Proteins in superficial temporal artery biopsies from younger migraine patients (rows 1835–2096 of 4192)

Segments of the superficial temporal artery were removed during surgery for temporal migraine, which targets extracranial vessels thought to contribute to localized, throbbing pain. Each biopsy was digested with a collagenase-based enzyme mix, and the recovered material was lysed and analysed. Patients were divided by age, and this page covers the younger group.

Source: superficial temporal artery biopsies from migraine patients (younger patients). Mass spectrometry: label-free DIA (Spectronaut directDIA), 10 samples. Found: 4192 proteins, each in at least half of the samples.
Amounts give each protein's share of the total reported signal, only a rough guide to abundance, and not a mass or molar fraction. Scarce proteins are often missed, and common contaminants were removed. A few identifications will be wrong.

1835. Secernin-1 (SCRN1) [Q12765]; 23 ppm
1836. Gamma-enolase (ENO2) [P09104]; 23 ppm
1837. Vesicle transport protein USE1 (USE1) [Q9NZ43]; 23 ppm
1838. Hydroxyacid-oxoacid transhydrogenase, mitochondrial (ADHFE1) [Q8IWW8]; 23 ppm
1839. Peroxisomal trans-2-enoyl-CoA reductase (PECR) [Q9BY49]; 23 ppm
1840. Programmed cell death protein 10 (PDCD10) [Q9BUL8]; 23 ppm
1841. Calcineurin subunit B type 1 (PPP3R1) [P63098]; 23 ppm
1842. Large ribosomal subunit protein mL55 (MRPL55) [Q7Z7F7]; 23 ppm
1843. Methylosome protein WDR77 (WDR77) [Q9BQA1]; 23 ppm
1844. Valine--tRNA ligase (VARS1) [P26640]; 23 ppm
1845. Large ribosomal subunit protein uL14 (RPL23) [P62829]; 23 ppm
1846. Epidermal growth factor receptor substrate 15 (EPS15) [P42566]; 23 ppm
1847. Coatomer subunit beta' (COPB2) [P35606]; 23 ppm
1848. Nuclear transport factor 2 (NUTF2) [P61970]; 23 ppm
1849. Syntaxin-binding protein 1 (STXBP1) [P61764]; 22 ppm
1850. Threonine--tRNA ligase, mitochondrial (TARS2) [Q9BW92]; 22 ppm
1851. UV excision repair protein RAD23 homolog A (RAD23A) [P54725]; 22 ppm
1852. Caveolae-associated protein 2 (CAVIN2) [O95810]; 22 ppm
1853. Heterogeneous nuclear ribonucleoprotein U-like protein 2 (HNRNPUL2) [Q1KMD3]; 22 ppm
1854. Nicotinamide/nicotinic acid mononucleotide adenylyltransferase 3 (NMNAT3) [Q96T66]; 22 ppm
1855. Proteasome subunit beta type-1 (PSMB1) [P20618]; 22 ppm
1856. Immunoglobulin superfamily containing leucine-rich repeat protein (ISLR) [O14498]; 22 ppm
1857. Cysteine--tRNA ligase, cytoplasmic (CARS1) [P49589]; 22 ppm
1858. Mitochondrial intermediate peptidase (MIPEP) [Q99797]; 22 ppm
1859. Small ribosomal subunit protein mS25 (MRPS25) [P82663]; 22 ppm
1860. Transmembrane 9 superfamily member 4 (TM9SF4) [Q92544]; 22 ppm
1861. Protein TFG (A0A6Q8PF40); 22 ppm
1862. Intermembrane lipid transfer protein VPS13C (VPS13C) [Q709C8]; 22 ppm
1863. Large ribosomal subunit protein uL2 (RPL8) [P62917]; 22 ppm
1864. Abl interactor 2 (ABI2) [Q9NYB9]; 22 ppm
1865. S-methyl-5'-thioadenosine phosphorylase (MTAP) [Q13126]; 22 ppm
1866. Lysosomal Pro-X carboxypeptidase (PRCP) [P42785]; 22 ppm
1867. Uroporphyrinogen decarboxylase (UROD) [P06132]; 22 ppm
1868. Maleylacetoacetate isomerase (GSTZ1) [O43708]; 22 ppm
1869. Probable glutathione peroxidase 8 (GPX8) [Q8TED1]; 22 ppm
1870. Phosphatidylinositol transfer protein beta isoform (PITPNB) [P48739]; 22 ppm
1871. Nicotinate phosphoribosyltransferase (NAPRT) [Q6XQN6]; 22 ppm
1872. Carbonic anhydrase 5B, mitochondrial (CA5B) [Q9Y2D0]; 22 ppm
1873. 26S proteasome regulatory subunit 7 (PSMC2) [P35998]; 22 ppm
1874. Transmembrane anterior posterior transformation protein 1 homolog (TAPT1) [Q6NXT6]; 22 ppm
1875. Large ribosomal subunit protein uL13 (RPL13A) [P40429]; 22 ppm
1876. Very-long-chain (3R)-3-hydroxyacyl-CoA dehydratase 3 (HACD3) [Q9P035]; 22 ppm
1877. Phosphatidate cytidylyltransferase 2 (CDS2) [O95674]; 22 ppm
1878. Sulfotransferase 1A1 (SULT1A1) [P50225]; 22 ppm
1879. Transmembrane protein 143 (TMEM143) [Q96AN5]; 22 ppm
1880. Carboxypeptidase M (CPM) [P14384]; 22 ppm
1881. Serine/arginine-rich splicing factor 1 (SRSF1) [Q07955]; 22 ppm
1882. Cartilage-associated protein (CRTAP) [O75718]; 22 ppm
1883. Xaa-Pro aminopeptidase 2 (XPNPEP2) [O43895]; 22 ppm
1884. Plexin domain-containing protein 2 (PLXDC2) [Q6UX71]; 22 ppm
1885. 26S proteasome non-ATPase regulatory subunit 1 (PSMD1) [Q99460]; 22 ppm
1886. Protein NipSnap homolog 1 (NIPSNAP1) [Q9BPW8]; 22 ppm
1887. Peptidyl-prolyl cis-trans isomerase FKBP4 (FKBP4) [Q02790]; 22 ppm
1888. Sorting nexin-6 (SNX6) [Q9UNH7]; 22 ppm
1889. Cytoplasmic dynein 1 intermediate chain 2 (DYNC1I2) [Q13409]; 22 ppm
1890. Coronin-1A (CORO1A) [P31146]; 22 ppm
1891. Ubiquitin carboxyl-terminal hydrolase 9X (USP9X) [Q93008]; 22 ppm
1892. Large ribosomal subunit protein uL24m (MRPL24) [Q96A35]; 22 ppm
1893. Small ribosomal subunit protein eS6 (RPS6) [P62753]; 22 ppm
1894. ADP-dependent glucokinase (ADPGK) [Q9BRR6]; 22 ppm
1895. Actin-related protein 10 (ACTR10) [Q9NZ32]; 22 ppm
1896. Glutamyl aminopeptidase (ENPEP) [Q07075]; 22 ppm
1897. Syntenin-1 (SDCBP) [O00560]; 22 ppm
1898. B-cell receptor-associated protein 29 (BCAP29) [Q9UHQ4]; 21 ppm
1899. Oxysterol-binding protein 1 (OSBP) [P22059]; 21 ppm
1900. Tubulin-specific chaperone A (TBCA) [O75347]; 21 ppm
1901. Long-chain specific acyl-CoA dehydrogenase, mitochondrial (ACADL) [P28330]; 21 ppm
1902. V-type proton ATPase subunit S1 (ATP6AP1) [Q15904]; 21 ppm
1903. Leucine-rich repeat-containing protein 17 (LRRC17) [Q8N6Y2]; 21 ppm
1904. Protein SGT1 homolog (SUGT1) [Q9Y2Z0]; 21 ppm
1905. Vitamin K epoxide reductase complex subunit 1-like protein 1 (VKORC1L1) [Q8N0U8]; 21 ppm
1906. Nondiscriminating glutamyl-tRNA synthetase EARS2, mitochondrial (EARS2) [Q5JPH6]; 21 ppm
1907. WASH complex subunit 5 (WASHC5) [Q12768]; 21 ppm
1908. Phosphatidylinositol 4-kinase type 2-alpha (PI4K2A) [Q9BTU6]; 21 ppm
1909. Cdc42-interacting protein 4 (TRIP10) [Q15642]; 21 ppm
1910. Contactin-1 (CNTN1) [Q12860]; 21 ppm
1911. Heterogeneous nuclear ribonucleoprotein C-like 2 (HNRNPCL2/HNRNPCL3/HNRNPCL1) [B2RXH8]; 21 ppm
1912. Secernin-3 (SCRN3) [Q0VDG4]; 21 ppm
1913. Eukaryotic translation initiation factor 3 subunit A (EIF3A) [Q14152]; 21 ppm
1914. Probable C-mannosyltransferase DPY19L1 (DPY19L1) [A0A1B0GW05]; 21 ppm
1915. Mitochondrial import inner membrane translocase subunit TIM14 (DNAJC19) [Q96DA6]; 21 ppm
1916. Catechol O-methyltransferase (COMT) [P21964]; 21 ppm
1917. Protein SCO1 homolog, mitochondrial (SCO1) [O75880]; 21 ppm
1918. Mitochondrial ribosome-associated GTPase 1 (MTG1) [Q9BT17]; 21 ppm
1919. Sorting nexin-4 (SNX4) [O95219]; 21 ppm
1920. ATP synthase mitochondrial F1 complex assembly factor 2 (ATPAF2) [Q8N5M1]; 21 ppm
1921. Ras-related GTP-binding protein C (RRAGC/RRAGD) [Q9HB90]; 21 ppm
1922. Ras-related GTP-binding protein B (RRAGB/RRAGA) [Q5VZM2]; 21 ppm
1923. Emerin (EMD) [P50402]; 21 ppm
1924. N-sulphoglucosamine sulphohydrolase (SGSH) [P51688]; 21 ppm
1925. ADAMTS-like protein 4 (ADAMTSL4) [Q6UY14]; 21 ppm
1926. Calcium uptake protein 1, mitochondrial (MICU1) [Q9BPX6]; 21 ppm
1927. FAST kinase domain-containing protein 4 (TBRG4) [Q969Z0]; 21 ppm
1928. Spermatogenesis-associated protein 20 (SPATA20) [Q8TB22]; 21 ppm
1929. Spliceosome associated factor 3, U4/U6 recycling protein (SART3) [Q15020]; 21 ppm
1930. AP-1 complex subunit mu-1 (AP1M1) [Q9BXS5]; 21 ppm
1931. AFG1-like ATPase (AFG1L) [Q8WV93]; 21 ppm
1932. Large ribosomal subunit protein eL36 (RPL36) [Q9Y3U8]; 21 ppm
1933. GPI-anchor transamidase component PIGS (PIGS) [Q96S52]; 21 ppm
1934. E3 ubiquitin/ISG15 ligase TRIM25 (TRIM25) [Q14258]; 21 ppm
1935. Protein arginine methyltransferase NDUFAF7, mitochondrial (NDUFAF7) [Q7L592]; 21 ppm
1936. High mobility group protein B1 (HMGB1) [P09429]; 21 ppm
1937. Nck-associated protein 1 (NCKAP1) [Q9Y2A7]; 21 ppm
1938. Phospholipid hydroperoxide glutathione peroxidase GPX4 (GPX4) [P36969]; 21 ppm
1939. Calcium-independent phospholipase A2-gamma (PNPLA8) [Q9NP80]; 21 ppm
1940. Eukaryotic translation initiation factor 3 subunit B (EIF3B) [P55884]; 21 ppm
1941. RUN and FYVE domain-containing protein 1 (RUFY1) [Q96T51]; 21 ppm
1942. NADH dehydrogenase [ubiquinone] 1 alpha subcomplex assembly factor 3 (NDUFAF3) [Q9BU61]; 21 ppm
1943. Guanine nucleotide-binding protein G(z) subunit alpha (GNAZ) [P19086]; 21 ppm
1944. NPC intracellular cholesterol transporter 1 (NPC1) [O15118]; 21 ppm
1945. Endoplasmic reticulum-Golgi intermediate compartment protein 2 (ERGIC2) [Q96RQ1]; 20 ppm
1946. Plexin-A4 (PLXNA4) [Q9HCM2]; 20 ppm
1947. Procollagen C-endopeptidase enhancer 2 (PCOLCE2) [Q9UKZ9]; 20 ppm
1948. Tetraspanin-14 (TSPAN14) [Q8NG11]; 20 ppm
1949. Complement C1r subcomponent (C1R) [P00736]; 20 ppm
1950. Mitochondrial Rho GTPase 1 (RHOT1) [Q8IXI2]; 20 ppm
1951. Angiotensin-converting enzyme (ACE) [P12821]; 20 ppm
1952. Tetraspanin-15 (TSPAN15) [O95858]; 20 ppm
1953. Asparagine--tRNA ligase, cytoplasmic (NARS1) [O43776]; 20 ppm
1954. E3 ubiquitin-protein ligase NEDD4 (NEDD4) [P46934]; 20 ppm
1955. Glutaredoxin-related protein 5, mitochondrial (GLRX5) [Q86SX6]; 20 ppm
1956. Glutathione hydrolase 7 (GGT7) [Q9UJ14]; 20 ppm
1957. Mannan-binding lectin serine protease 2 (MASP2) [O00187]; 20 ppm
1958. Glycine cleavage system H protein, mitochondrial (GCSH) [P23434]; 20 ppm
1959. Protein disulfide-isomerase (A0A669KAV0); 20 ppm
1960. Low molecular weight phosphotyrosine protein phosphatase (ACP1) [P24666]; 20 ppm
1961. G-rich sequence factor 1 (GRSF1) [Q12849]; 20 ppm
1962. Nectin-2 (NECTIN2) [Q92692]; 20 ppm
1963. Multimerin-1 (MMRN1) [Q13201]; 20 ppm
1964. Protein Niban 2 (NIBAN2) [Q96TA1]; 20 ppm
1965. 26S proteasome non-ATPase regulatory subunit 3 (PSMD3) [O43242]; 20 ppm
1966. Fructose-bisphosphate aldolase C (ALDOC) [P09972]; 20 ppm
1967. Early endosome antigen 1 (EEA1) [Q15075]; 20 ppm
1968. 2-hydroxyacyl-CoA lyase 2 (ILVBL) [A1L0T0]; 20 ppm
1969. ER membrane protein complex subunit 1 (EMC1) [Q8N766]; 20 ppm
1970. Transforming growth factor beta activator LRRC32 (LRRC32) [Q14392]; 20 ppm
1971. Protein unc-93 homolog B1 (UNC93B1) [Q9H1C4]; 20 ppm
1972. Large ribosomal subunit protein uL2m (MRPL2) [Q5T653]; 20 ppm
1973. Insulin-like growth factor 1 receptor (IGF1R) [P08069]; 20 ppm
1974. Tubulin-folding cofactor B (TBCB) [Q99426]; 20 ppm
1975. Lipopolysaccharide-binding protein (LBP) [P18428]; 20 ppm
1976. Chloride intracellular channel protein 2 (CLIC2) [O15247]; 20 ppm
1977. 3-beta-hydroxysteroid-Delta(8),Delta(7)-isomerase (EBP) [Q15125]; 20 ppm
1978. Protein enabled homolog (ENAH) [Q8N8S7]; 20 ppm
1979. Beta-centractin (ACTR1B) [P42025]; 20 ppm
1980. Coatomer subunit gamma-1 (COPG1) [Q9Y678]; 20 ppm
1981. Calcium-regulated heat-stable protein 1 (CARHSP1) [Q9Y2V2]; 20 ppm
1982. Pleckstrin homology domain-containing family O member 2 (PLEKHO2) [Q8TD55]; 20 ppm
1983. DnaJ homolog subfamily A member 1 (DNAJA1) [P31689]; 20 ppm
1984. Cytokine receptor-like factor 1 (CRLF1) [O75462]; 20 ppm
1985. Complement factor B (CFB) [P00751]; 20 ppm
1986. Protein SEC13 homolog (SEC13) [P55735]; 20 ppm
1987. Neurolysin, mitochondrial (NLN) [Q9BYT8]; 20 ppm
1988. Sorting nexin-18 (SNX18) [Q96RF0]; 20 ppm
1989. Putative glutathione hydrolase 3 proenzyme (GGT3P/GGT1) [A6NGU5]; 20 ppm
1990. Plasmalemma vesicle-associated protein (PLVAP) [Q9BX97]; 20 ppm
1991. Transketolase (TKT) [P29401]; 20 ppm
1992. Ribosome maturation protein SBDS (SBDS) [Q9Y3A5]; 20 ppm
1993. Proteasome subunit beta type-8 (PSMB8) [P28062]; 20 ppm
1994. Lysosomal protective protein (CTSA) [P10619]; 20 ppm
1995. Monocarboxylate transporter 1 (SLC16A1) [P53985]; 20 ppm
1996. Butyrophilin subfamily 2 member A1 (BTN2A1) [Q7KYR7]; 20 ppm
1997. Glycine--tRNA ligase (GARS1) [P41250]; 20 ppm
1998. Phosphomevalonate kinase (PMVK) [Q15126]; 20 ppm
1999. Calpastatin (CAST) [P20810]; 20 ppm
2000. CD9 antigen (CD9) [P21926]; 20 ppm
2001. Cyclin-Y (CCNY) [Q8ND76]; 20 ppm
2002. Elongation factor Ts, mitochondrial (TSFM) [P43897]; 20 ppm
2003. Selenoprotein M (SELENOM) [Q8WWX9]; 20 ppm
2004. Small ribosomal subunit protein mS39 (PTCD3) [Q96EY7]; 20 ppm
2005. Coronin-1B (CORO1B) [Q9BR76]; 20 ppm
2006. Receptor expression-enhancing protein 3 (REEP3) [Q6NUK4]; 20 ppm
2007. Nucleosome assembly protein 1-like 1 (NAP1L1) [P55209]; 20 ppm
2008. Prolyl 3-hydroxylase 1 (P3H1) [Q32P28]; 20 ppm
2009. NADPH oxidase 2 (CYBB) [P04839]; 20 ppm
2010. Large ribosomal subunit protein uL29m (MRPL47) [Q9HD33]; 20 ppm
2011. Acyl-coenzyme A thioesterase 8 (ACOT8) [O14734]; 20 ppm
2012. Ras-related protein Rab-27A (RAB27A) [P51159]; 20 ppm
2013. Translin (TSN) [Q15631]; 19 ppm
2014. NHL repeat-containing protein 2 (NHLRC2) [Q8NBF2]; 19 ppm
2015. Pannexin-1 (PANX1) [Q96RD7]; 19 ppm
2016. Mitogen-activated protein kinase kinase kinase kinase 4 (MAP4K4) [O95819]; 19 ppm
2017. V-type proton ATPase subunit B, brain isoform (ATP6V1B2) [P21281]; 19 ppm
2018. Small ribosomal subunit protein mS40 (MRPS18B) [Q9Y676]; 19 ppm
2019. Transmembrane 9 superfamily member (E9PSI1); 19 ppm
2020. Copine-2 (CPNE2) [Q96FN4]; 19 ppm
2021. GDP-fucose protein O-fucosyltransferase 2 (POFUT2) [Q9Y2G5]; 19 ppm
2022. Proton-coupled zinc antiporter SLC30A9, mitochondrial (SLC30A9) [Q6PML9]; 19 ppm
2023. Beta-1,3-glucosyltransferase (B3GLCT) [Q6Y288]; 19 ppm
2024. Ras-related protein Rab-6B (RAB6B) [Q9NRW1]; 19 ppm
2025. Sigma non-opioid intracellular receptor 1 (SIGMAR1) [Q99720]; 19 ppm
2026. Scavenger receptor class B member 1 (SCARB1) [Q8WTV0]; 19 ppm
2027. Endonuclease G, mitochondrial (ENDOG) [Q14249]; 19 ppm
2028. Palmitoyl-protein thioesterase 1 (PPT1) [P50897]; 19 ppm
2029. Heat shock 70 kDa protein 13 (HSPA13) [P48723]; 19 ppm
2030. Serine/threonine-protein kinase MARK2 (MARK2) [Q7KZI7]; 19 ppm
2031. Tyrosine-protein kinase receptor UFO (AXL) [P30530]; 19 ppm
2032. Receptor-type tyrosine-protein phosphatase C (PTPRC) [P08575]; 19 ppm
2033. Protein canopy homolog 4 (CNPY4) [Q8N129]; 19 ppm
2034. Estradiol 17-beta-dehydrogenase 11 (HSD17B11) [Q8NBQ5]; 19 ppm
2035. 26S proteasome non-ATPase regulatory subunit 4 (PSMD4) [P55036]; 19 ppm
2036. Protein phosphatase PTC7 homolog (PPTC7) [Q8NI37]; 19 ppm
2037. Adapter molecule crk (CRK) [P46108]; 19 ppm
2038. Fumarylacetoacetase (FAH) [P16930]; 19 ppm
2039. Nascent polypeptide-associated complex subunit alpha, muscle-specific form (NACA) [E9PAV3]; 19 ppm
2040. Multidrug resistance-associated protein 1 (ABCC1) [P33527]; 19 ppm
2041. Evolutionarily conserved signaling intermediate in Toll pathway, mitochondrial (ECSIT) [Q9BQ95]; 19 ppm
2042. Dematin (DMTN) [Q08495]; 19 ppm
2043. Glucosamine-6-phosphate deaminase 1 (GNPDA1) [P46926]; 19 ppm
2044. ATP-binding cassette sub-family C member 4 (ABCC4) [O15439]; 19 ppm
2045. Uncharacterized protein C11orf96 (C11orf96) [Q7Z7L8]; 19 ppm
2046. Polycystin-2 (PKD2) [Q13563]; 19 ppm
2047. HLA class I histocompatibility antigen, alpha chain E (HLA-E) [P13747]; 19 ppm
2048. DNA repair nuclease/redox regulator APEX1 (APEX1) [P27695]; 19 ppm
2049. Dystrobrevin beta (DTNB) [O60941]; 19 ppm
2050. Patatin-like phospholipase domain-containing protein 4 (PNPLA4) [P41247]; 19 ppm
2051. Leucine-rich repeat-containing protein 57 (LRRC57) [Q8N9N7]; 19 ppm
2052. Hemicentin-2 (HMCN2) [Q8NDA2]; 19 ppm
2053. Large ribosomal subunit protein bL19m (MRPL19) [P49406]; 19 ppm
2054. Charged multivesicular body protein 6 (CHMP6) [Q96FZ7]; 19 ppm
2055. Monocarboxylate transporter 4 (SLC16A3) [O15427]; 19 ppm
2056. Aminomethyltransferase, mitochondrial (AMT) [P48728]; 19 ppm
2057. Serum amyloid A-4 protein (SAA4) [P35542]; 19 ppm
2058. Dedicator of cytokinesis protein 5 (DOCK5) [Q9H7D0]; 19 ppm
2059. Neutrophil gelatinase-associated lipocalin (LCN2) [P80188]; 19 ppm
2060. Glycerol-3-phosphate phosphatase (PGP) [A6NDG6]; 19 ppm
2061. AMP deaminase 2 (AMPD2) [Q01433]; 19 ppm
2062. Interleukin enhancer-binding factor 3 (ILF3) [Q12906]; 19 ppm
2063. Sphingosine 1-phosphate receptor 2 (S1PR2) [O95136]; 19 ppm
2064. von Willebrand factor A domain-containing protein 5A (VWA5A) [O00534]; 19 ppm
2065. Glutamate--cysteine ligase regulatory subunit (GCLM) [P48507]; 19 ppm
2066. Semaphorin-3B (SEMA3B) [Q13214]; 19 ppm
2067. CCA tRNA nucleotidyltransferase 1, mitochondrial (TRNT1) [Q96Q11]; 19 ppm
2068. Glutaredoxin-like protein (C5orf63) [U3KQR4]; 19 ppm
2069. EF-hand domain-containing protein D1 (EFHD1) [Q9BUP0]; 18 ppm
2070. Stalled ribosome sensor GCN1 (GCN1) [Q92616]; 18 ppm
2071. Alpha-synuclein (SNCA) [P37840]; 18 ppm
2072. Microtubule-associated protein RP/EB family member 2 (MAPRE2) [Q15555]; 18 ppm
2073. Large ribosomal subunit protein mL39 (MRPL39) [Q9NYK5]; 18 ppm
2074. U6 snRNA-associated Sm-like protein LSm3 (LSM3) [P62310]; 18 ppm
2075. Sterol 26-hydroxylase, mitochondrial (CYP27A1) [Q02318]; 18 ppm
2076. Protein PBDC1 (PBDC1) [Q9BVG4]; 18 ppm
2077. Eosinophil cationic protein (RNASE3) [P12724]; 18 ppm
2078. AP-1 complex subunit gamma-1 (AP1G1) [O43747]; 18 ppm
2079. Nucleolar protein 56 (NOP56) [O00567]; 18 ppm
2080. Neural cell adhesion molecule 1 (NCAM1) [P13591]; 18 ppm
2081. Glucosamine-6-phosphate deaminase 2 (GNPDA2) [Q8TDQ7]; 18 ppm
2082. GTP-binding protein RAD (RRAD) [P55042]; 18 ppm
2083. Septin-6 (SEPTIN6) [Q14141]; 18 ppm
2084. Translation initiation factor IF-2, mitochondrial (MTIF2) [P46199]; 18 ppm
2085. Coronin-6 (CORO6) [Q6QEF8]; 18 ppm
2086. MOB kinase activator 2 (MOB2) [Q70IA6]; 18 ppm
2087. SPARC-like protein 1 (SPARCL1) [Q14515]; 18 ppm
2088. Reversion-inducing cysteine-rich protein with Kazal motifs (RECK) [O95980]; 18 ppm
2089. Aminoacyl tRNA synthase complex-interacting multifunctional protein 2 (AIMP2) [Q13155]; 18 ppm
2090. Thioredoxin-related transmembrane protein 2 (TMX2) [Q9Y320]; 18 ppm
2091. Protein FAM210A (FAM210A) [Q96ND0]; 18 ppm
2092. Protein sel-1 homolog 1 (SEL1L) [Q9UBV2]; 18 ppm
2093. Nesprin-3 (SYNE3) [Q6ZMZ3]; 18 ppm
2094. Gamma-aminobutyric acid receptor-associated protein-like 2 (GABARAPL2) [P60520]; 18 ppm
2095. S-phase kinase-associated protein 1 (SKP1) [P63208]; 18 ppm
2096. Glutamate--cysteine ligase catalytic subunit (GCLC) [P48506]; 18 ppm